Gallus gallus UBR2 – E3 ubiquitin-protein ligase

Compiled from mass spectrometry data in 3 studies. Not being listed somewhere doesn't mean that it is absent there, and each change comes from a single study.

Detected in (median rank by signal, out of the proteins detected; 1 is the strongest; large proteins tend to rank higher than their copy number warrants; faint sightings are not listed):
bursa of Fabricius (Gallus gallus with Reticuloendotheliosis virus) [#3000 of 5600 (1 study)]
DT40 cells [#4000 of 6100 (1 study)]

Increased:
chondrogenic micromass cultures from chicken embryonic limb bud chondroprogenitor cells | day 6 vs day 1 of chondrogenic culture | 1.5-fold (n=3)